# Positive-mode plasma metabolites in women with ER+/HER2- breast cancer before neoadjuvant fulvestrant

Lithium-heparin blood plasma was drawn from women with ER-positive, HER2-negative primary breast cancer at enrolment in a neoadjuvant trial, before they started four months of the estrogen receptor degrader fulvestrant. Polar metabolites were extracted with cold methanol, acetonitrile and water and measured by untargeted reversed-phase LC-MS in positive ion mode.

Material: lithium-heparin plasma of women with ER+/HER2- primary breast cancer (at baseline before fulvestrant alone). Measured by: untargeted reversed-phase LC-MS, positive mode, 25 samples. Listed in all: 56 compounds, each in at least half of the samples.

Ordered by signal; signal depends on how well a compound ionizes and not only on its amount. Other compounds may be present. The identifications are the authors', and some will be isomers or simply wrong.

- Tryptophan
- Valine
- Proline
- Carnitine
- Leucine or Isoleucine
- CAR 2:0
- Creatinine
- Phenylalanine
- Creatine
- Choline
- Tyrosine
- Alanine
- CAR 8:1
- Methionine
- Lysine
- Glutamine
- Arginine
- Dimethylglycine
- CAR 8:0
- Histidine
- CAR 10:1
- Ornithine
- Threonine
- CAR 3:0
- Glycine
- Citrulline
- Pyridoxamine 5'-phosphate
- N-Methylethanolamine phosphate
- CAR 4:0
- Anthranilic acid
- Allantoic acid
- Indolepyruvic acid
- Indole-3-acetic acid
- Serine
- gamma-Oxalocrotonic acid
- CAR 6:0
- trans-4-Hydroxyproline
- Homocysteine
- 2-Oxoglutaric acid
- Guanidoacetic acid
- CAR 4:0;OH — found in 23 of 25
- Kynurenine
- Cysteic acid
- IDP
- 3-Methyleneoxindole
- Taurine
- 4-Acetamidobutanoic acid
- Methionine sulfoxide
- CAR 5:1
- ITP — found in 20 of 25
- Picolinic acid
- Serotonin — found in 24 of 25
- Xanthine
- Nicotinamide
- Sphingosine
- IMP

Amino acids dominate, with tryptophan, valine, proline and leucine/isoleucine near the top, together with free carnitine, acetylcarnitine, creatinine and creatine. A series of short- and medium-chain acylcarnitines reflects fatty acid oxidation in tissues. Peak areas depend on ionization efficiency, so comparisons between compounds are approximate.